## Surface-exposed proteins of resting Aspergillus fischeri conidia

Aspergillus fischeri is a close relative of Aspergillus fumigatus that is less virulent in animal models and rarely causes human disease. Its resting conidia were grown on potato dextrose agar at 37 °C and briefly digested with trypsin while intact, to release peptides from proteins on the spore surface. The peptides were identified by mass spectrometry.

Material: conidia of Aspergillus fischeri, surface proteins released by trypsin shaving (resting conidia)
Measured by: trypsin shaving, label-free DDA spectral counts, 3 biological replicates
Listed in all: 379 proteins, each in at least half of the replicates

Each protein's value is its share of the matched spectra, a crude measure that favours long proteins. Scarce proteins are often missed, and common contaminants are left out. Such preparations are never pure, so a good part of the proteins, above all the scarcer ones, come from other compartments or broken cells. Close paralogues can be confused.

rodA – Class I hydrophobin 1	5%
AFUA_3G07160 – chitinase	3.2%
Aud_009183 – ATP synthase subunit alpha	2%
ALT_6873 – ATP synthase subunit beta	1.9%
AFUA_2G09030 – Dipeptidyl-peptidase 5	1.7%
IFM46972_08365 – Elongation factor 1-alpha	1.5%
ALT_2014 – Glucan endo-1,3-beta-glucosidase BGN13.1	1.5%
ALT_2781 – alcohol dehydrogenase	1.2%
AFUA_1G13670 – Uncharacterized protein	1.1%
ABL_01656 – ASF1 like histone chaperone family protein	1.1%
ABL_03994 – Actin, gamma	1.1%
IFM60648_01800 – Dipeptidyl-peptidase V	1%
nadA – Conidial surface nicotinamide adenine dinucleotide glycohydrolase nadA	0.97%
IFM46972_03422 – Aldehyde dehydrogenase	0.95%
ALT_4958 – tripeptidyl-peptidase II	0.93%
IFM60648_01528 – Rho-gdp dissociation inhibitor	0.89%
AFUA_5G10570 – Cofilin	0.89%
AFUA_2G13530 – Elongation factor 2	0.83%
ALT_9241 – Yeast cell wall synthesis Kre9/Knh1-like N-terminal domain-containing protein	0.82%
ALT_1696 – Uncharacterized protein C16A3.08c	0.82%
abr2 – Laccase abr2	0.74%
AFUA_2G00680 – Glycosyl hydrolase, putative	0.74%
ALT_8751 – 60S ribosomal protein L12	0.67%
Aud_000448 – ATPase inhibitor, mitochondrial	0.66%
ALT_8732 – glucan 1,3-beta-glucosidase	0.63%
CNMCM8927_003338 – Iron-sulfur cluster biogenesis chaperone, mitochondrial	0.62%
CNMCM8927_001958 – Translation initiation factor 5A C-terminal domain-containing protein	0.62%
ALT_6943 – Thioredoxin	0.61%
AFUA_2G02100 – Dihydrolipoyl dehydrogenase	0.6%
Aud_010453 – 40S ribosomal protein S3	0.59%
ALT_1797 – Calcofluor white hypersensitive protein	0.59%
IFM53868_09124 – Histone H1	0.58%
ALT_3464 – Probable RNA-binding protein sce3	0.57%
CNMCM8927_000900 – chitinase	0.57%
CAN33_007450 – Uncharacterized protein	0.54%
ABL_00903 – Proteasome subunit alpha type	0.52%
AFUA_5G10550 – ATP synthase subunit beta	0.52%
AFUA_1G12170 – Elongation factor Tu	0.52%
Aud_004340 – 10 kDa heat shock protein	0.52%
ALT_1633 – Non-histone chromosomal protein 6	0.5%
A0AAN4PFW4 – Cell division control protein 3	0.48%
AFUA_8G01980 – SMP-30/Gluconolactonase/LRE-like region domain-containing protein	0.47%
ALT_0698 – Lysine--tRNA ligase	0.47%
ALT_1866 – tripeptidyl-peptidase II	0.47%
ALT_6324 – Heat shock protein 90	0.47%
ALT_3110 – Uncharacterized RNA-binding protein C25G10.01	0.46%
CNMCM8927_001223 – Glyceraldehyde-3-phosphate dehydrogenase	0.45%
IFM60648_09231 – Cell surface glycoprotein 1	0.45%
ALT_2405 – Uncharacterized protein	0.45%
AFUA_4G03240 – Cell wall mannoprotein 1	0.44%
AFUA_1G11130 – 60S ribosomal protein L6	0.44%
Aud_010276 – Heat shock 70 kDa protein	0.43%
ALT_6222 – 60S ribosomal protein L4-B	0.43%
acoA – Aconitate hydratase, mitochondrial	0.43%
IFM53868_03343 – Cytochrome c	0.43%
htb1 – Histone H2B	0.42%
IFM46972_07007 – Pyruvate dehydrogenase E1 component subunit alpha, mitochondrial	0.41%
AFUA_3G07520 – Exo-beta-1,3-glucanase, putative	0.41%
CNMCM8927_003904 – Aspergillopepsin-2	0.41%
AFUA_1G11460 – glucan 1,3-beta-glucosidase	0.4%
IFM46972_09570 – Uncharacterized protein	0.39%
ALT_8032 – Protein LSM14 homolog B	0.39%
Aud_001145 – Large ribosomal subunit protein uL3	0.38%
AFUA_1G14450 – Exo-beta-1,3-glucanase Exg0	0.38%
AFUA_6G06520 – WW domain protein	0.38%
A0AAN4PND2 – Ran-specific GTPase-activating protein 1	0.38%
AFUA_2G02590 – Aspartate--tRNA ligase, cytoplasmic	0.38%
ALT_7454 – Endo-chitosanase	0.37%
Aud_008344 – Elongation factor Tu	0.36%
IFM60648_08960 – Septin	0.35%
ALT_8898 – quinol--cytochrome-c reductase	0.35%
AFUA_6G07910 – PH domain protein	0.35%
ALT_1517 – Riboflavin transporter MCH5	0.34%
Aud_004293 – 60S ribosomal protein L26-1	0.34%
IFM60648_02020 – glucan 1,3-beta-glucosidase	0.34%
ALT_5690 – PH domain-containing protein	0.34%
ALT_3994 – Mannitol-1-phosphate 5-dehydrogenase	0.33%
ALT_0142 – 40S ribosomal protein S18	0.33%
ALT_1948 – Versicolorin B synthase	0.33%
ALT_9378 – Drebrin-like protein	0.32%
A0A8E0R1I8 – fumarate reductase (NADH)	0.32%
Aud_009056 – acetyl-CoA C-acetyltransferase	0.31%
ALT_5549 – 40S ribosomal protein S6	0.31%
CNMCM8927_001027 – N-acetylglucosaminylphosphatidylinositol deacetylase	0.3%
ALT_0600 – beta-glucosidase	0.3%
CNMCM8927_002196 – Hsp90 chaperone protein kinase-targeting subunit	0.3%
hhfA – Histone H4	0.29%
ALT_8515 – 60S ribosomal protein L16	0.29%
IFM60648_05780 – Isoaspartyl peptidase/L-asparaginase	0.29%
AFUA_2G03830 – Allergen Asp f 4	0.29%
ALT_5162 – Iron sulfur cluster assembly protein 1, mitochondrial	0.28%
ALT_6225 – Septin	0.28%
ALT_4021 – Myosin tail region-interacting protein MTI1	0.28%
IFM46972_04762 – Cytochrome c oxidase subunit 12, mitochondrial	0.28%
Aud_008052 – Mitochondrial phosphate carrier protein	0.28%
enoA – Enolase	0.27%
ALT_2875 – Heat shock protein sti1 homolog	0.27%
ALT_2873 – Uncharacterized protein PYUK71.03c	0.27%
ALT_4731 – 1,3-beta-glucanosyltransferase	0.27%
Aud_010814 – Uncharacterized protein	0.26%
ALT_8678 – Glucan endo-1,3-beta-D-glucosidase 1	0.26%
Aud_006396 – Citrate synthase	0.26%
AFUA_5G14210 – Glucose repressible protein Grg1, putative	0.26%
Aud_000465 – MAPK-activated protein kinase Srk1	0.26%
ALT_7410 – Uncharacterized protein	0.25%
IFM46972_07774 – Tubulin beta chain	0.25%
IFM60648_02268 – Endo-arabinase	0.24%
IFM60648_03635 – Tubulin beta chain	0.24%
AFUA_2G07420 – Fimbrin	0.24%
CNMCM8927_004956 – Malate dehydrogenase	0.24%
IFM46972_09828 – Protein disulfide-isomerase	0.24%
aglA – Probable alpha-galactosidase A	0.23%
ALT_0197 – 60S ribosomal protein L8	0.23%
Aud_003120 – Cell wall protein	0.22%
Aud_001204 – Carnitine O-acetyltransferase, mitochondrial	0.22%
IFM60648_02488 – D-arabinitol 2-dehydrogenase [ribulose-forming]	0.22%
eglC – Probable glucan endo-1,3-beta-glucosidase eglC	0.22%
ALT_6424 – 60S ribosomal protein L2	0.22%
Aud_007187 – 2-oxoglutarate dehydrogenase, mitochondrial	0.22%
AFUA_8G05280 – RNA interference and gene silencing protein (Qde2), putative	0.21%
Aud_005022 – 60S ribosomal protein L14-A	0.21%
IFM46972_11030 – Transcriptional repressor Tup1 N-terminal domain-containing protein	0.21%
Aud_005055 – Malate synthase	0.21%
ALT_2000 – Plasma membrane ATPase	0.21%, found in 2 of 3
AFUA_6G12300 – RNP domain protein	0.21%
Aud_001733 – Laccase abr2	0.21%
Aud_002134 – DUF1774-domain-containing protein	0.2%
ALT_6542 – 28 kDa ribonucleoprotein, chloroplastic	0.2%
IFM46972_05261 – Mitochondrial outer membrane protein porin	0.2%
ccr4 – CCR4-Not complex 3'-5'-exoribonuclease subunit Ccr4	0.2%
AFUA_3G15090 – adenosine deaminase	0.2%, found in 2 of 3
ALT_1622 – RNA polymerase II degradation factor 1	0.19%
AFUA_5G10520 – Alpha-1,2-mannosidase family protein	0.19%
IFM46972_11069 – Deoxyuridine 5'-triphosphate nucleotidohydrolase	0.19%
IFM46972_02011 – 40S ribosomal protein S27	0.19%
IFM46972_00042 – UV excision repair protein RAD23	0.19%
CNMCM8927_009589 – adenosine deaminase	0.19%
Aud_000384 – Aspartate--tRNA ligase, cytoplasmic	0.19%
ALT_4525 – histone deacetylase	0.19%
bglA – Probable beta-glucosidase A	0.19%
Aud_007588 – 60S ribosomal protein L11	0.18%
An18g06760 – Isocitrate dehydrogenase	0.18%
dpp4 – Probable dipeptidyl peptidase 4	0.18%
Aud_007668 – Phosphatidylinositol-binding protein scs2	0.18%, found in 2 of 3
AFUA_3G00870 – GNAT family N-acetyltransferase, putative	0.18%
AFUA_2G14960 – Thioredoxin, putative	0.18%
Aud_003367 – Vacuolar protein sorting-associated protein 21	0.18%
AFUA_5G02950 – DUF1996 domain-containing protein	0.18%
CNMCM8927_005140 – Linoleate 10R-lipoxygenase	0.18%
ALT_6160 – Ribonuclease mitogillin	0.18%, found in 2 of 3
CNMCM8927_007857 – Rhamnogalacturonase A/B/Epimerase-like pectate lyase domain-containing protein	0.18%
ALT_0831 – Probable 60S ribosomal protein L28e	0.18%
ALT_0386 – DNA-directed RNA polymerase II subunit RPB1	0.18%
ALT_5700 – Uncharacterized protein	0.18%
Aud_005974 – Superoxide dismutase	0.18%
ALT_0813 – Proteasome component Prs3, putative	0.17%
ALT_0610 – FK506-binding protein	0.17%
pep2 – Vacuolar protease A	0.17%
ALT_4418 – Endoplasmic reticulum chaperone BiP	0.17%
ALT_0830 – malate dehydrogenase	0.17%
ALT_5002 – Peroxisomal hydratase-dehydrogenase-epimerase	0.17%
Aud_008493 – S-adenosylmethionine synthase	0.17%
ALT_7759 – Heat shock protein hsp98	0.17%
Aud_008658 – mRNA stability protein	0.16%
Aud_010514 – RNA-binding protein VTS1	0.16%
CNMCM8927_001466 – 6-phosphogluconate dehydrogenase, decarboxylating	0.16%
IFM60648_08792 – DUF6699 domain-containing protein	0.16%
ndk1 – Nucleoside diphosphate kinase	0.16%
CNMCM8927_004929 – Probable electron transfer flavoprotein subunit alpha	0.16%
pkaR – cAMP-dependent protein kinase regulatory subunit	0.16%
ABL_02193 – MICOS complex subunit MIC60	0.15%
Aud_008145 – mitochondrial processing peptidase	0.15%
IFM53868_08766 – Formate dehydrogenase	0.15%
ALT_3596 – Tubulin alpha chain	0.15%
Aud_010075 – Protein ROT1	0.15%
AFUA_6G13300 – GTP-binding nuclear protein	0.15%
AFUA_5G03540 – Thioredoxin reductase, putative	0.15%
IFM60648_08324 – GTP-binding nuclear protein	0.15%, found in 2 of 3
CNMCM8927_006901 – NIMA-interacting protein TinC	0.15%
ALT_7837 – Large ribosomal subunit protein uL22	0.15%
hhtA – Histone H3	0.14%
ALT_2004 – Uncharacterized protein	0.14%
Aud_003253 – T-complex protein 1 subunit zeta	0.14%
CNMCM8927_001128 – Phosphoglucomutase	0.14%
AFUA_4G09600 – GPI anchored protein, putative	0.14%
CNMCM8927_005590 – Mannan endo-1,6-alpha-mannosidase DFG5	0.14%
CNMCM8927_002311 – Probable alpha/beta-glucosidase agdC	0.14%
ALT_0174 – 60S ribosomal protein L31	0.14%
IFM60648_05426 – Protein kinase domain-containing protein	0.14%
ALT_0224 – 40S ribosomal protein S10-B	0.14%
CNMCM8927_003196 – Bactericidal permeability-increasing protein	0.14%
AFUA_1G03740 – Glutamate carboxypeptidase, putative	0.13%
IFM53868_06019 – Proteasome subunit alpha type	0.13%
ALT_0256 – NADH-ubiquinone oxidoreductase 21.3 kDa subunit	0.13%
AFUA_2G14270 – Coronin	0.13%
ALT_4476 – Serine/threonine-protein phosphatase	0.13%
ALT_4276 – Tetratricopeptide SHNi-TPR domain-containing protein	0.13%
tpcF – Glutathione S-transferase-like protein tpcF	0.13%
AFUA_2G00967 – Cupin domain protein	0.13%
IFM60648_07521 – EDC4-like protein pdc1 beta-propeller domain-containing protein	0.13%
ALT_3840 – Uncharacterized protein	0.13%
ALT_9371 – non-chaperonin molecular chaperone ATPase	0.13%
AFUA_3G07030 – Glutaminase GtaA	0.13%
Aud_008487 – Ankyrin repeat-containing protein C6C3.08	0.13%
ABL_02484 – Aspartate aminotransferase	0.13%
IFM46972_03239 – chitinase	0.13%
AFUA_3G13470 – Sulfate transporter, putative	0.12%
ALT_5496 – VWFA domain-containing protein	0.12%
Aud_001641 – Curved DNA-binding protein	0.12%
AFUA_7G08440 – Uncharacterized protein	0.12%, found in 2 of 3
CNMCM8927_003431 – Thymus-specific serine protease	0.12%
ALT_1083 – SNARE protein Snc2, putative	0.12%
A0A117DUK4 – 60S ribosomal protein L20	0.12%, found in 2 of 3
IFM60648_03799 – CUE domain protein	0.12%
IFM46972_00933 – Uncharacterized glycosidase Rv0584	0.12%
CNMCM8927_007716 – Probable glucan endo-1,3-beta-glucosidase eglC	0.12%
ABL_07329 – NIPSNAP family protein	0.12%
Aud_003391 – Mid2 domain-containing protein	0.12%
mns1B – Probable mannosyl-oligosaccharide alpha-1,2-mannosidase 1B	0.12%
ALT_2186 – Chitin synthase regulatory factor 3	0.12%
CNMCM8927_002098 – Myosin-2	0.12%
Aud_008571 – Obg-like ATPase 1	0.12%
exgA – Probable glucan 1,3-beta-glucosidase A	0.12%
IFM46972_00004 – 60S ribosomal protein L23	0.11%
Aud_003717 – Protein sly1	0.11%
ALT_8346 – Septin homolog spn2	0.11%, found in 2 of 3
ALT_8698 – Eukaryotic translation initiation factor 5B	0.11%
ALT_0341 – Aldehyde dehydrogenase	0.11%, found in 2 of 3
CNMCM8927_005819 – Endochitinase B1	0.11%, found in 2 of 3
AFUA_2G08290 – Bactericidal permeability-increasing protein	0.11%, found in 2 of 3
ALT_4089 – Eukaryotic initiation factor 4F subunit p130	0.11%
ALT_4483 – peptidylprolyl isomerase	0.11%
ALT_3671 – Coronin	0.11%
ALT_1630 – Homoserine dehydrogenase	0.11%
ALT_7909 – MHD domain-containing protein	0.11%
ALT_7027 – protein disulfide-isomerase	0.1%, found in 2 of 3
CNMCM8927_003058 – amidase	0.1%, found in 2 of 3
ALT_3716 – SAP domain-containing protein	0.1%
ALT_6868 – Uncharacterized protein	0.1%
Aud_002993 – 40S ribosomal protein S4	0.1%
CNMCM8927_006414 – 14-3-3 domain-containing protein	0.1%
mia40 – Mitochondrial intermembrane space import and assembly protein 40	0.1%, found in 2 of 3
ALT_9317 – Actin cytoskeleton-regulatory complex protein SLA1	0.1%, found in 2 of 3
ALT_4054 – Long-chain-fatty-acid--CoA ligase 1	0.1%
lap1 – Leucine aminopeptidase 1	0.099%
ALT_8641 – Alcohol dehydrogenase, zinc-containing, putative	0.098%, found in 2 of 3
ALT_1084 – Protein arg-6, mitochondrial	0.098%
bglF – Probable beta-glucosidase F	0.097%
ALT_6893 – DNA topoisomerase 2-associated protein pat1	0.096%
AFUA_2G04480 – Xylosidase/arabinosidase, putative	0.094%, found in 2 of 3
IFM60648_09428 – Coiled-coil domain-containing protein 124 homolog	0.093%
ALT_4224 – PNPLA domain-containing protein	0.091%, found in 2 of 3
CNMCM8927_000650 – SH3 domain-containing protein	0.091%, found in 2 of 3
sub2 – ATP-dependent RNA helicase sub2	0.091%
ALT_3726 – NADH-ubiquinone oxidoreductase 49 kDa subunit, mitochondrial	0.091%
An15g06740 – 60S ribosomal eL32 domain-containing protein	0.091%
Aud_006105 – Single-stranded DNA-binding protein RIM1, mitochondrial	0.091%
IFM60648_01728 – Tubulin-specific chaperone A	0.091%
ABL_02139 – 60S ribosomal protein L36	0.089%
AFUA_2G09910 – Fatty acid activator Faa4, putative	0.086%
CNMCM8927_008077 – Rhomboid family protein	0.086%
ABL_02850 – 40S ribosomal protein S11	0.086%
AFUA_2G16010 – proline--tRNA ligase	0.086%, found in 2 of 3
AFUA_2G05240 – 6-phosphogluconolactonase	0.085%, found in 2 of 3
ALT_0818 – Mating alpha-pheromone PpgA	0.085%
ALT_8672 – 40S ribosomal protein S8	0.085%
AFUA_7G04020 – Lipase, putative	0.084%, found in 2 of 3
ALT_9313 – PWWP domain-containing protein	0.083%, found in 2 of 3
IFM46972_02043 – Putative 60S ribosomal protein L21	0.083%, found in 2 of 3
ALT_0895 – Elongation factor 1-gamma 1	0.082%, found in 2 of 3
ALT_4111 – 60S ribosomal protein L10	0.082%, found in 2 of 3
ALT_1343 – Lysophospholipase	0.08%, found in 2 of 3
ALT_5724 – Uncharacterized protein	0.08%, found in 2 of 3
ALT_8192 – Chromatin structure-remodeling complex subunit rsc7	0.08%, found in 2 of 3
Aud_000605 – KH domain RNA binding protein	0.08%
Aud_000476 – 40S ribosomal protein S21	0.08%
Aud_009749 – Nuclear pore complex protein Nup85	0.078%
ALT_2185 – ATP-dependent DNA helicase CHL1	0.078%
ALT_5609 – Transmembrane protein 69	0.078%
IFM60648_03869 – Uncharacterized protein	0.078%
ALT_8010 – Heat shock protein hsp88	0.078%
IFM46972_05644 – ATP synthase subunit 4	0.076%
IFM60648_04436 – ATP synthase subunit gamma	0.075%
IFM53868_04376 – Ribosomal protein L19	0.075%, found in 2 of 3
sun1 – Secreted beta-glucosidase sun1	0.075%, found in 2 of 3
mpdA – Mannitol-1-phosphate 5-dehydrogenase	0.074%
AFUA_3G09330 – Prenylcysteine lyase, putative	0.074%
ALT_8142 – 60S ribosomal protein L6-B	0.073%, found in 2 of 3
IFM46972_05320 – Probable steroid-binding protein 3	0.072%, found in 2 of 3
AFUA_6G10450 – Uncharacterized protein	0.072%, found in 2 of 3
Aud_007916 – 40S ribosomal protein S25	0.072%, found in 2 of 3
AFUA_3G07810 – Succinate dehydrogenase [ubiquinone] flavoprotein subunit, mitochondrial	0.071%, found in 2 of 3
ALT_0710 – Sphingolipid long chain base-responsive protein PIL1	0.071%, found in 2 of 3
ALT_4260 – Fimbrin	0.07%, found in 2 of 3
ALT_2960 – Actin cytoskeleton-regulatory complex protein PAN1	0.069%, found in 2 of 3
AFUA_1G05270 – PLC-like phosphodiesterase	0.065%
ALT_8930 – T-complex protein 1 subunit beta	0.065%
AFUA_3G00840 – FAD-dependent oxygenase, putative	0.065%
ALT_2605 – 6-hydroxy-D-nicotine oxidase	0.065%
IFM46972_00030 – glycine--tRNA ligase	0.065%
rps23 – Small ribosomal subunit protein uS12	0.065%
sec24 – Protein transport protein sec24	0.065%
Aud_006305 – Succinate--CoA ligase	0.065%
IFM53868_04030 – Adenosylhomocysteinase	0.064%, found in 2 of 3
Aud_002100 – Succinate--CoA ligase	0.063%, found in 2 of 3
ALT_2511 – Uncharacterized protein	0.063%
IFM60648_02867 – Histone deacetylase HOS3	0.063%
IFM60648_07977 – Mitochondrial outer membrane protein OM14 C-terminal domain-containing protein	0.063%
AnigIFM63604_009208 – Glyceraldehyde-3-phosphate dehydrogenase	0.062%, found in 2 of 3
Aud_007250 – acetyl-CoA C-acyltransferase	0.062%, found in 2 of 3
Aud_010003 – 40S ribosomal protein S13	0.062%, found in 2 of 3
IFM60648_03795 – protein-serine/threonine phosphatase	0.061%, found in 2 of 3
Aud_010790 – Ras GTPase Rab11, putative	0.061%, found in 2 of 3
gel4 – 1,3-beta-glucanosyltransferase gel4	0.061%, found in 2 of 3
Aud_006463 – alpha-glucosidase	0.061%, found in 2 of 3
IFM46972_07854 – Methylenetetrahydrofolate reductase	0.061%, found in 2 of 3
ALT_8639 – Ribosomal protein L15	0.061%, found in 2 of 3
Aud_001649 – 60S ribosomal protein L37a	0.06%, found in 2 of 3
AFUA_5G02480 – Glycogen [starch] synthase	0.06%, found in 2 of 3
ALT_4293 – NAD-specific glutamate dehydrogenase	0.06%, found in 2 of 3
ALT_3567 – CENP-V/GFA domain-containing protein	0.06%, found in 2 of 3
adk1 – Adenylate kinase	0.06%, found in 2 of 3
ALT_8330 – methionine--tRNA ligase	0.058%, found in 2 of 3
ALT_6272 – UBX domain-containing protein 1	0.058%, found in 2 of 3
Aud_006379 – NADH-ubiquinone oxidoreductase 78 kDa subunit, mitochondrial	0.058%, found in 2 of 3
IFM46972_08838 – Serine hydroxymethyltransferase	0.058%, found in 2 of 3
ALT_0464 – F-actin-capping protein subunit alpha	0.058%, found in 2 of 3
TIF32 – Eukaryotic translation initiation factor 3 subunit A	0.058%, found in 2 of 3
A0A8E0QXI7 – 40S ribosomal protein S24	0.056%
ALT_3407 – Twinfilin	0.054%
ABL_02995 – 40S ribosomal protein S20	0.054%
Aud_003194 – Coatomer subunit alpha	0.052%, found in 2 of 3
IFM60648_03721 – Uncharacterized protein	0.052%, found in 2 of 3
ALT_1086 – Uncharacterized protein	0.052%, found in 2 of 3
AFUA_3G08020 – PX domain protein	0.052%, found in 2 of 3
An01g07350 – D-isomer specific 2-hydroxyacid dehydrogenase, NAD binding domain family protein	0.052%, found in 2 of 3
CNMCM8927_009057 – Probable endonuclease LCL3	0.052%, found in 2 of 3
IFM46972_05573 – RNA helicase	0.052%, found in 2 of 3
IFM46972_00895 – Bifunctional nitrilase/nitrile hydratase NIT4A	0.052%, found in 2 of 3
AFUA_2G09290 – Antigenic mitochondrial protein HSP60, putative	0.052%, found in 2 of 3
ALT_4286 – Uncharacterized RNA-binding protein C660.15	0.052%, found in 2 of 3
IFM60648_05423 – Conidiation-specific protein 10	0.052%, found in 2 of 3
ALT_4935 – WW domain-containing protein	0.052%, found in 2 of 3
AFUA_2G10100 – Large ribosomal subunit protein P2	0.052%, found in 2 of 3
ALT_3895 – Uncharacterized protein	0.05%, found in 2 of 3
ABL_07138 – GTP-binding protein Rho1	0.049%, found in 2 of 3
Aud_004741 – Mannose-1-phosphate guanyltransferase	0.049%, found in 2 of 3
ALT_2872 – UTP--glucose-1-phosphate uridylyltransferase	0.049%, found in 2 of 3
ALT_2839 – Syntaxin-like protein psy1	0.047%, found in 2 of 3
Aud_010060 – Proteasome subunit alpha type	0.047%, found in 2 of 3
CNMCM8927_000861 – Large ribosomal subunit protein eL24-related N-terminal domain-containing protein	0.047%, found in 2 of 3
IFM60648_09278 – dihydrolipoyllysine-residue succinyltransferase	0.047%, found in 2 of 3
egd1 – Nascent polypeptide-associated complex subunit beta	0.047%, found in 2 of 3
AnigIFM63604_007921 – Eukaryotic translation initiation factor 5B	0.046%, found in 2 of 3
rvb2 – RuvB-like helicase 2	0.046%, found in 2 of 3
CNMCM8927_005285 – EF-hand domain-containing protein	0.045%, found in 2 of 3
Aud_007542 – Succinate-semialdehyde dehydrogenase	0.045%, found in 2 of 3
Aud_010066 – Acyl-CoA desaturase	0.045%, found in 2 of 3
IFM46972_01608 – cysteine--tRNA ligase	0.043%
CNMCM8927_009487 – GYF domain-containing protein	0.043%
ALT_8168 – Ubiquitin-like modifier SUMO, putative	0.043%
Aud_005765 – Ras GTPase	0.043%
ALT_7825 – alpha-1,2-Mannosidase	0.041%, found in 2 of 3
ABL_02521 – Calmodulin	0.041%, found in 2 of 3
Aud_005717 – 26S proteasome regulatory subunit RPN1	0.041%, found in 2 of 3
ALT_8351 – Glycerol-3-phosphate dehydrogenase	0.041%, found in 2 of 3
Aud_010044 – Acetyltransferase component of pyruvate dehydrogenase complex	0.041%, found in 2 of 3
end3 – Actin cytoskeleton-regulatory complex protein end3	0.041%, found in 2 of 3
IFM60648_04175 – U4/U5/U6 small nuclear ribonucleoprotein prp3	0.036%, found in 2 of 3
Aud_001109 – Protein GVP36	0.036%, found in 2 of 3
Aud_010597 – FG-GAP repeat protein	0.036%, found in 2 of 3
A0A8E0QRH5 – Phosphoribosylformylglycinamidine synthase	0.036%, found in 2 of 3
ALT_5246 – ATP-dependent RNA helicase DED1	0.036%, found in 2 of 3
AFUA_4G08580 – Mitochondrial peroxiredoxin Prx1, putative	0.036%, found in 2 of 3
ABL_05451 – UDP-glucose 4-epimerase	0.036%, found in 2 of 3
Aud_008143 – rRNA 2'-O-methyltransferase fibrillarin	0.036%, found in 2 of 3
ALT_8321 – 60S ribosomal protein L9-B	0.035%, found in 2 of 3
AFUA_1G10790 – Alpha-1,2-mannosidase family protein, putative	0.035%, found in 2 of 3
IFM60648_05064 – Vacuolar import and degradation protein 27	0.035%, found in 2 of 3

The rodlet hydrophobin RodA ranks first, with chitinase, a glucan endo-1,3-beta-glucosidase and dipeptidyl peptidases among the surface hydrolases. Intracellular proteins are prominent too, such as mitochondrial ATP synthase subunits, elongation factors, histone H1 and ribosomal proteins. This suggests some cytoplasmic material is released during shaving.